**Di/tripeptide-binding protein 3 (dppA3) in Pseudomonas aeruginosa**

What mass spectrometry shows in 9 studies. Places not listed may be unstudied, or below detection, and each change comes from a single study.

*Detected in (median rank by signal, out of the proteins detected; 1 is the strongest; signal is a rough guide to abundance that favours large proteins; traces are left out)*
• pellicle biofilm | #61 of 1800 (1 study)
• cultured cells | #330 of 2500 (8 studies, middle half 150 to 540)

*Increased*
• Pseudomonas aeruginosa PA14 liquid cultures; 6 h vs 1 h of growth: 3x (n=4)
• Pseudomonas aeruginosa PA14 liquid cultures; 10 h vs 1 h of growth: 2.1x (n=4)